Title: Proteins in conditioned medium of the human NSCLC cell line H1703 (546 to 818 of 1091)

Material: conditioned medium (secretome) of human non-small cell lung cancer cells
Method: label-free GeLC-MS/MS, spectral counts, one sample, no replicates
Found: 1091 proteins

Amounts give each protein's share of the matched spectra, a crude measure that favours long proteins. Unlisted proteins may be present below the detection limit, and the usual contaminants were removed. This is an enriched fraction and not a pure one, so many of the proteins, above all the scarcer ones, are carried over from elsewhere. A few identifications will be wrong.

rank	gene	name	amount (ppm)	known location
546	FN1	Fibronectin	480	secreted and extracellular space
547	RNASE4	Ribonuclease 4	480	secreted
548	VPS35	Vacuolar protein sorting-associated protein 35	480	cytoplasm and membrane
549	CYCS	Cytochrome c	480	mitochondrion
550	SUPT16H	FACT complex subunit SPT16	480	nucleus and chromosome
551	GRN	Progranulin	480	secreted and lysosome
552	PSMD7	26S proteasome non-ATPase regulatory subunit 7	480	
553	SF3B1	Splicing factor 3B subunit 1	480	nucleus
554	ATRN	Attractin	480	cell membrane and secreted
555	CTSA	Lysosomal protective protein	480	lysosome
556	CAPZA1	F-actin-capping protein subunit alpha-1	480	cytoplasm and cytoskeleton
557	UBE2V1	Ubiquitin-conjugating enzyme E2 variant 1	480	nucleus
558	PSMD12	26S proteasome non-ATPase regulatory subunit 12	480	
559	VASN	Vasorin	480	membrane and secreted
560	NSFL1C	NSFL1 cofactor p47	480	nucleus and Golgi
561	PCOLCE2	Procollagen C-endopeptidase enhancer 2	480	secreted
562	FKBP1A	Peptidyl-prolyl cis-trans isomerase FKBP1A	480	cytoplasm and cytosol
563	RPL12	Large ribosomal subunit protein uL11	480	cytoplasm
564	STAT3	Signal transducer and activator of transcription 3	480	cytoplasm and nucleus
565	PSMC2	26S proteasome regulatory subunit 7	480	cytoplasm
566	GSN	Gelsolin	480	cytoplasm and cytoskeleton
567	H4C1	Histone H4	480	nucleus and chromosome
568	RPS15A	Small ribosomal subunit protein uS8	480	cytoplasm and nucleus
569	PDLIM1	PDZ and LIM domain protein 1	480	cytoplasm and cytoskeleton
570	CSRP1	Cysteine and glycine-rich protein 1	480	nucleus
571	DCTN2	Dynactin subunit 2	480	cytoplasm and cytoskeleton
572	AP1M1	AP-1 complex subunit mu-1	480	Golgi and cytoplasmic vesicle
573	CRTAP	Cartilage-associated protein	480	secreted and extracellular space
574	PGP	Glycerol-3-phosphate phosphatase	480	
575	EDF1	Endothelial differentiation-related factor 1	480	cytoplasm and nucleus
576	LAMB2	Laminin subunit beta-2	480	secreted and extracellular space
577	ARF1	ADP-ribosylation factor 1	480	Golgi and synapse
578	NPC2	NPC intracellular cholesterol transporter 2	480	secreted and endoplasmic reticulum
579	SNRPB	Small nuclear ribonucleoprotein-associated proteins B and B'	480	cytoplasm and cytosol
580	CD59	CD59 glycoprotein	480	cell membrane and secreted
581	CBX3	Chromobox protein homolog 3	480	nucleus
582	PGLS	6-phosphogluconolactonase	480	cytoplasm
583	ADH5	Alcohol dehydrogenase class-3	480	cytoplasm
584	GM2A	Ganglioside GM2 activator	480	lysosome
585	UBE2K	Ubiquitin-conjugating enzyme E2 K	480	cytoplasm
586	LAMB1	Laminin subunit beta-1	480	secreted and extracellular space
587	PPP1CA	Serine/threonine-protein phosphatase PP1-alpha catalytic subunit	480	cytoplasm and nucleus
588	ARPC4	Actin-related protein 2/3 complex subunit 4	480	cytoplasm and cytoskeleton
589	ATP1A1	Sodium/potassium-transporting ATPase subunit alpha-1	480	cell membrane and basolateral cell membrane
590	SNRPA	U1 small nuclear ribonucleoprotein A	420	nucleus
591	SORD	Sorbitol dehydrogenase	420	mitochondrion and cell projection
592	AP1G1	AP-1 complex subunit gamma-1	420	Golgi and cytoplasmic vesicle
593	SRSF1	Serine/arginine-rich splicing factor 1	420	cytoplasm and nucleus
594	CBX5	Chromobox protein homolog 5	420	nucleus and chromosome
595	ZYX	Zyxin	420	cytoplasm and cytoskeleton
596	DDAH2	Putative hydrolase DDAH2	420	cytoplasm and mitochondrion
597	EFNA5	Ephrin-A5	420	cell membrane and membrane
598	CCBE1	Collagen and calcium-binding EGF domain-containing protein 1	420	secreted
599	PTPA	Serine/threonine-protein phosphatase 2A activator	420	cytoplasm and nucleus
600	VAT1	Synaptic vesicle membrane protein VAT-1 homolog	420	cytoplasm and mitochondrion
601	ESD	S-formylglutathione hydrolase	420	cytoplasm and cytoplasmic vesicle
602	RPS20	Small ribosomal subunit protein uS10	420	cytoplasm
603	CTSV	Cathepsin L2	420	lysosome
604	CPE	Carboxypeptidase E	420	cytoplasmic vesicle and secretory vesicle
605	HEXA	Beta-hexosaminidase subunit alpha	420	lysosome
606	PDCD5	Programmed cell death protein 5	420	
607	HMGA1	High mobility group protein HMG-I/HMG-Y	420	nucleus and chromosome
608	AP2M1	AP-2 complex subunit mu	420	cell membrane and membrane
609	SNRPD2	Small nuclear ribonucleoprotein Sm D2	420	cytoplasm and cytosol
610	PABPC4	Polyadenylate-binding protein 4	420	cytoplasm
611	CMPK1	UMP-CMP kinase	420	nucleus and cytoplasm
612	PTGR1	Prostaglandin reductase 1	420	cytoplasm
613	BOLA2	BolA-like protein 2	420	cytoplasm and nucleus
614	PSPH	Phosphoserine phosphatase	420	cytoplasm and cytosol
615	TATDN1	Deoxyribonuclease TATDN1	420	nucleus
616	RBM3	RNA-binding protein 3	420	nucleus and cytoplasm
617	COPS5	COP9 signalosome complex subunit 5	420	cytoplasm and cytosol
618	GGCT	Gamma-glutamylcyclotransferase	420	
619	S100A10	Protein S100-A10	420	
620	SNX3	Sorting nexin-3	420	early endosome and cytoplasmic vesicle
621	NSUN2	RNA cytosine C(5)-methyltransferase NSUN2	420	nucleus and nucleolus
622	CHGB	Secretogranin-1	420	secreted
623	UGGT1	UDP-glucose:glycoprotein glucosyltransferase 1	420	endoplasmic reticulum
624	NIT2	Omega-amidase NIT2	420	cytoplasm
625	ANXA5	Annexin A5	420	
626	PFKP	ATP-dependent 6-phosphofructokinase, platelet type	420	cytoplasm
627	GNPDA1	Glucosamine-6-phosphate deaminase 1	420	cytoplasm
628	UGP2	UTP--glucose-1-phosphate uridylyltransferase	420	cytoplasm
629	PTPRS	Receptor-type tyrosine-protein phosphatase S	420	cell membrane and cell projection
630	ADSS2	Adenylosuccinate synthetase isozyme 2	420	cytoplasm and mitochondrion
631	WDR12	Ribosome biogenesis protein WDR12	420	nucleus and nucleolus
632	ACO2	Aconitate hydratase, mitochondrial	420	mitochondrion
633	GMPS	GMP synthase [glutamine-hydrolyzing]	420	cytoplasm and cytosol
634	SARS1	Serine--tRNA ligase, cytoplasmic	420	cytoplasm and nucleus
635	EIF3C	Eukaryotic translation initiation factor 3 subunit C	420	cytoplasm
636	MYL12A	Myosin regulatory light chain 12A	420	
637	SOD1	Superoxide dismutase [Cu-Zn]	420	cytoplasm and nucleus
638	USP7	Ubiquitin carboxyl-terminal hydrolase 7	420	nucleus and cytoplasm
639	CDV3	Protein CDV3 homolog	420	cytoplasm
640	MAT2B	Methionine adenosyltransferase 2 subunit beta	420	
641	MET	Hepatocyte growth factor receptor	420	membrane and secreted
642	GRPEL1	GrpE protein homolog 1, mitochondrial	420	mitochondrion
643	PRPF19	Pre-mRNA-processing factor 19	420	nucleus and nucleoplasm
644	CRKL	Crk-like protein	420	
645	ECI1	Enoyl-CoA delta isomerase 1, mitochondrial	420	mitochondrion
646	PITPNA	Phosphatidylinositol transfer protein alpha isoform	420	cytoplasm and nucleus
647	GALNT2	Polypeptide N-acetylgalactosaminyltransferase 2	420	Golgi and secreted
648	ELOC	Elongin-C	420	nucleus
649	RAC1	Ras-related C3 botulinum toxin substrate 1	420	cell membrane and melanosome
650	UPF1	Regulator of nonsense transcripts 1	420	cytoplasm and p-body
651	NANS	N-acetylneuraminate-9-phosphate synthase	420	
652	COL6A1	Collagen alpha-1(VI) chain	420	secreted and extracellular space
653	SEMA3C	Semaphorin-3C	420	secreted
654	ATP6V1C1	V-type proton ATPase subunit C 1	420	cytoplasmic vesicle and secretory vesicle
655	SOD2	Superoxide dismutase [Mn], mitochondrial	360	mitochondrion
656	MYDGF	Myeloid-derived growth factor	360	secreted and endoplasmic reticulum
657	RAD50	DNA repair protein RAD50	360	nucleus and chromosome
658	PRDX5	Peroxiredoxin-5, mitochondrial	360	mitochondrion and cytoplasm
659	PCDH10	Protocadherin-10	360	cell membrane
660	FBXO2	F-box only protein 2	360	cytoplasm and microsome membrane
661	TWF2	Twinfilin-2	360	cytoplasm and cytoskeleton
662	TWSG1	Twisted gastrulation protein homolog 1	360	secreted
663	RPLP2	Large ribosomal subunit protein P2	360	
664	ADSL	Adenylosuccinate lyase	360	
665	PRPS1	Ribose-phosphate pyrophosphokinase 1	360	
666	OSMR	Oncostatin-M-specific receptor subunit beta	360	membrane
667	PRMT5	Protein arginine N-methyltransferase 5	360	cytoplasm and nucleus
668	SRSF9	Serine/arginine-rich splicing factor 9	360	nucleus
669	EIF6	Eukaryotic translation initiation factor 6	360	cytoplasm and nucleus
670	PSMD9	26S proteasome non-ATPase regulatory subunit 9	360	
671	HLA-C	HLA class I histocompatibility antigen, C alpha chain	360	cell membrane and endoplasmic reticulum
672	DNAJA2	DnaJ homolog subfamily A member 2	360	membrane
673	SUMO2	Small ubiquitin-related modifier 2	360	nucleus and pml body
674	RBBP4	Histone-binding protein RBBP4	360	nucleus and chromosome
675	MCM5	DNA replication licensing factor MCM5	360	nucleus and chromosome
676	SNX12	Sorting nexin-12	360	membrane
677	PSMB6	Proteasome subunit beta type-6	360	cytoplasm and nucleus
678	CSTB	Cystatin-B	360	cytoplasm and nucleus
679	MTPN	Myotrophin	360	cytoplasm and nucleus
680	HNRNPH3	Heterogeneous nuclear ribonucleoprotein H3	360	nucleus
681	FARSB	Phenylalanine--tRNA ligase beta subunit	360	cytoplasm
682	PLPBP	Pyridoxal phosphate homeostasis protein	360	
683	PCBP2	Poly(rC)-binding protein 2	360	nucleus and cytoplasm
684	TUBB2A	Tubulin beta-2A chain	360	cytoplasm and cytoskeleton
685	ANG	Angiogenin	360	secreted and nucleus
686	NEDD8	Ubiquitin-like protein NEDD8	360	nucleus
687	NAGA	Alpha-N-acetylgalactosaminidase	360	lysosome
688	RPS8	Small ribosomal subunit protein eS8	360	cytoplasm and membrane
689	ANP32E	Acidic leucine-rich nuclear phosphoprotein 32 family member E	360	cytoplasm and nucleus
690	RPS13	Small ribosomal subunit protein uS15	360	cytoplasm and nucleus
691	OXCT1	Succinyl-CoA:3-ketoacid coenzyme A transferase 1, mitochondrial	360	mitochondrion
692	CMBL	Carboxymethylenebutenolidase homolog	360	cytoplasm and cytosol
693	CCL2	C-C motif chemokine 2	360	secreted
694	PPM1G	Protein phosphatase 1G	360	cytoplasm and membrane
695	RANBP1	Ran-specific GTPase-activating protein	360	
696	EIF4G1	Eukaryotic translation initiation factor 4 gamma 1	360	cytoplasm and nucleus
697	RAB7A	Ras-related protein Rab-7a	360	cytoplasmic vesicle and phagosome membrane
698	CRYZ	Quinone oxidoreductase	360	cytoplasm
699	BPNT1	3'(2'),5'-bisphosphate nucleotidase 1	360	
700	PSMC3	26S proteasome regulatory subunit 6A	360	cytoplasm and nucleus
701	DBNL	Drebrin-like protein	360	cytoplasm and cytoskeleton
702	EIF3F	Eukaryotic translation initiation factor 3 subunit F	360	cytoplasm
703	SMC4	Structural maintenance of chromosomes protein 4	360	nucleus and cytoplasm
704	SBDS	Ribosome maturation protein SBDS	360	cytoplasm and nucleus
705	MRTO4	mRNA turnover protein 4 homolog	360	nucleus and nucleolus
706	DNAJC9	DnaJ homolog subfamily C member 9	360	nucleus and cytoplasm
707	TPM1	Tropomyosin alpha-1 chain	360	cytoplasm and cytoskeleton
708	SEC31A	Protein transport protein Sec31A	360	cytoplasm and cytoplasmic vesicle
709	POFUT1	GDP-fucose protein O-fucosyltransferase 1	360	endoplasmic reticulum
710	ERO1A	ERO1-like protein alpha	360	endoplasmic reticulum and Golgi
711	TUBB3	Tubulin beta-3 chain	360	cytoplasm and cytoskeleton
712	SAFB	Scaffold attachment factor B1	360	nucleus
713	AIMP1	Aminoacyl tRNA synthase complex-interacting multifunctional protein 1	360	nucleus and cytoplasm
714	ISYNA1	Inositol-3-phosphate synthase 1	360	cytoplasm
715	TIPRL	TIP41-like protein	360	cytoplasm
716	PSMC6	26S proteasome regulatory subunit 10B	360	cytoplasm and nucleus
717	TWF1	Twinfilin-1	360	cytoplasm and cytoskeleton
718	ECH1	Delta(3,5)-Delta(2,4)-dienoyl-CoA isomerase, mitochondrial	360	mitochondrion and peroxisome
719	CARS1	Cysteine--tRNA ligase, cytoplasmic	360	cytoplasm
720	MTHFD1	C-1-tetrahydrofolate synthase, cytoplasmic	360	cytoplasm
721	MANF	Mesencephalic astrocyte-derived neurotrophic factor	300	secreted and endoplasmic reticulum
722	LOXL2	Lysyl oxidase homolog 2	300	secreted and extracellular space
723	FAM3C	Protein FAM3C	300	secreted and cytoplasmic vesicle
724	LAMP1	Lysosome-associated membrane glycoprotein 1	300	lysosome and endosome membrane
725	CLU	Clusterin	300	secreted and cytoplasm
726	JPT1	Jupiter microtubule associated homolog 1	300	nucleus and cytoplasm
727	ERP44	Endoplasmic reticulum resident protein 44	300	endoplasmic reticulum
728	EIF3M	Eukaryotic translation initiation factor 3 subunit M	300	cytoplasm
729	ARMT1	Damage-control phosphatase ARMT1	300	
730	EIF5	Eukaryotic translation initiation factor 5	300	cytoplasm
731	TFG	Protein TFG	300	endoplasmic reticulum
732	CS	Citrate synthase, mitochondrial	300	mitochondrion
733	NEO1	Neogenin	300	cell membrane
734	PCBD1	Pterin-4-alpha-carbinolamine dehydratase	300	cytoplasm and nucleus
735	ACTL6A	Actin-like protein 6A	300	nucleus
736	PCNP	PEST proteolytic signal-containing nuclear protein	300	nucleus
737	DYNLL1	Dynein light chain 1, cytoplasmic	300	cytoplasm and cytoskeleton
738	USP39	Ubiquitin carboxyl-terminal hydrolase 39	300	nucleus
739	KRT19	Keratin, type I cytoskeletal 19	300	
740	SNRPA1	U2 small nuclear ribonucleoprotein A'	300	nucleus
741	NHERF1	Na(+)/H(+) exchange regulatory cofactor NHE-RF1	300	cytoplasm and apical cell membrane
742	NAXE	NAD(P)H-hydrate epimerase	300	mitochondrion and secreted
743	RAB5C	Ras-related protein Rab-5C	300	cell membrane and early endosome membrane
744	SRP9	Signal recognition particle 9 kDa protein	300	cytoplasm
745	SRP14	Signal recognition particle 14 kDa protein	300	cytoplasm
746	ADGRG6	Adhesion G-protein coupled receptor G6	300	cell membrane
747	FAH	Fumarylacetoacetase	300	
748	BLVRA	Biliverdin reductase A	300	cytoplasm and cytosol
749	UTRN	Utrophin	300	postsynaptic cell membrane and cytoplasm
750	INA	Alpha-internexin	300	
751	MCCC2	Methylcrotonoyl-CoA carboxylase beta chain, mitochondrial	300	mitochondrion
752	COPG1	Coatomer subunit gamma-1	300	cytoplasm and Golgi
753	PLIN3	Perilipin-3	300	lipid droplet and endosome membrane
754	FKBP2	Peptidyl-prolyl cis-trans isomerase FKBP2	300	endoplasmic reticulum
755	RNH1	Ribonuclease inhibitor	300	cytoplasm and nucleus
756	PAIP1	Polyadenylate-binding protein-interacting protein 1	300	cytoplasm
757	PWP1	Periodic tryptophan protein 1 homolog	300	nucleus and nucleolus
758	HSPA13	Heat shock 70 kDa protein 13	300	microsome and endoplasmic reticulum
759	SLC1A5	Neutral amino acid transporter B(0)	300	cell membrane and melanosome
760	SNRPE	Small nuclear ribonucleoprotein E	300	cytoplasm and cytosol
761	NUTF2	Nuclear transport factor 2	300	cytoplasm and cytosol
762	PTMS	Parathymosin	300	
763	HEXIM1	Protein HEXIM1	300	nucleus and cytoplasm
764	HSP90AB2P	Putative heat shock protein HSP 90-beta 2	300	cytoplasm
765	DNM1L	Dynamin-1-like protein	300	cytoplasm and cytosol
766	SERPINI1	Neuroserpin	300	secreted and cytoplasmic vesicle
767	ATP6AP1	V-type proton ATPase subunit S1	300	endoplasmic reticulum and cytoplasmic vesicle
768	MAN2B2	Epididymis-specific alpha-mannosidase	300	secreted
769	TBCB	Tubulin-folding cofactor B	300	cytoplasm and cytoskeleton
770	GFUS	GDP-L-fucose synthase	300	
771	ALDH9A1	4-trimethylaminobutyraldehyde dehydrogenase	300	cytoplasm and cytosol
772	ENSA	Alpha-endosulfine	300	cytoplasm
773	SEPHS1	Selenide, water dikinase 1	300	cell membrane and nucleus
774	UBLCP1	Ubiquitin-like domain-containing CTD phosphatase 1	300	nucleus
775	RPS14	Small ribosomal subunit protein uS11	300	cytoplasm and nucleus
776	TIMM9	Mitochondrial import inner membrane translocase subunit Tim9	300	mitochondrion
777	GNAI2	Guanine nucleotide-binding protein G(i) subunit alpha-2	300	cytoplasm and cytoskeleton
778	UFD1	Ubiquitin recognition factor in ER-associated degradation protein 1	300	nucleus and cytoplasm
779	GPC1	Glypican-1	300	cell membrane and endosome
780	CCDC6	Coiled-coil domain-containing protein 6	300	cytoplasm and cytoskeleton
781	VASP	Vasodilator-stimulated phosphoprotein	300	cytoplasm and cytoskeleton
782	MIX23	Protein MIX23	300	
783	C1QBP	Complement component 1 Q subcomponent-binding protein, mitochondrial	300	mitochondrion and nucleus
784	SAE1	SUMO-activating enzyme subunit 1	300	nucleus
785	ADK	Adenosine kinase	300	nucleus and cytoplasm
786	VBP1	Prefoldin subunit 3	300	cytoplasm and nucleus
787	ALDOC	Fructose-bisphosphate aldolase C	300	
788	GPS1	COP9 signalosome complex subunit 1	300	cytoplasm and nucleus
789	COPS6	COP9 signalosome complex subunit 6	300	nucleus and cytoplasm
790	EIF3H	Eukaryotic translation initiation factor 3 subunit H	300	cytoplasm
791	ELOB	Elongin-B	300	nucleus
792	SMARCC1	SWI/SNF complex subunit SMARCC1	300	nucleus and cytoplasm
793	SUMF2	Inactive C-alpha-formylglycine-generating enzyme 2	300	endoplasmic reticulum
794	PBDC1	Protein PBDC1	300	
795	PHF5A	PHD finger-like domain-containing protein 5A	300	nucleus
796	PFN2	Profilin-2	300	cytoplasm and cytoskeleton
797	PAFAH1B3	Platelet-activating factor acetylhydrolase IB subunit alpha1	300	cytoplasm
798	EIF2S2	Eukaryotic translation initiation factor 2 subunit 2	300	cytoplasm and cytosol
799	DBI	Acyl-CoA-binding protein	300	endoplasmic reticulum and Golgi
800	CUL2	Cullin-2	300	nucleus
801	PIR	Pirin	300	nucleus and cytoplasm
802	SEPTIN9	Septin-9	300	cytoplasm and cytoskeleton
803	FAM50A	Protein FAM50A	300	nucleus
804	CAPRIN1	Caprin-1	300	cytoplasm and cytoplasmic ribonucleoprotein granule
805	NIF3L1	NIF3-like protein 1	300	cytoplasm and nucleus
806	SUPT6H	Transcription elongation factor SPT6	300	nucleus
807	IDI1	Isopentenyl-diphosphate Delta-isomerase 1	300	peroxisome
808	TK1	Thymidine kinase, cytosolic	300	cytoplasm
809	EIF3J	Eukaryotic translation initiation factor 3 subunit J	300	cytoplasm
810	DCTPP1	dCTP pyrophosphatase 1	300	mitochondrion and nucleus
811	TNPO1	Transportin-1	240	cytoplasm and nucleus
812	POLR2H	DNA-directed RNA polymerases I, II, and III subunit RPABC3	240	nucleus and nucleolus
813	HMGB3	High mobility group protein B3	240	nucleus and chromosome
814	CPSF1	Cleavage and polyadenylation specificity factor subunit 1	240	nucleus and nucleoplasm
815	APOE	Apolipoprotein E	240	secreted and extracellular space
816	PRPF8	Pre-mRNA-processing-splicing factor 8	240	nucleus
817	CHMP4B	Charged multivesicular body protein 4b	240	cytoplasm and cytosol
818	DSG2	Desmoglein-2	240	cell membrane and cell junction